== EPN1, Epsin 1 in Bos taurus [F1N579] ==

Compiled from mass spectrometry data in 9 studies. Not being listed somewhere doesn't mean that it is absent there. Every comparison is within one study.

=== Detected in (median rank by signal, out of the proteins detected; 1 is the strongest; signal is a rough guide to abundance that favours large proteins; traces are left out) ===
* testis — #1200 of 4400 (1 study)
* arcuate nucleus — #1400 of 4300 (1 study)
* kidney — #1600 of 5200 (1 study)
* submandibular gland — #1300 of 3100 (1 study)
* embryo — #1100 of 1700 (1 study)
* 8-12 cell embryo — #1100 of 1600 (1 study)
* granulosa cells — #1900 of 4100 (1 study)
* anterior pituitary — #2500 of 3800 (1 study)
* myoblasts — #3000 of 4800 (1 study)